== A0A0K8RBZ0 – Putative secreted protein in Ixodes ricinus ==

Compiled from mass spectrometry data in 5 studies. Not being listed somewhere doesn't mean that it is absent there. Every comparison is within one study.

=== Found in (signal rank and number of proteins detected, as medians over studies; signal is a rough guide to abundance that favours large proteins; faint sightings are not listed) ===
• midgut [no. 140 of 810 (4 studies, 77 to 210)]
• eggs [no. 100 of 210 (1 study)]

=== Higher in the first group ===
• 11 days after detachment vs unfed — midgut of adult female Ixodes ricinus ticks — 2.7-fold (n=3)

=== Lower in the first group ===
• 3 days of feeding vs unfed — midgut of adult female Ixodes ricinus ticks — 2.5-fold (n=3)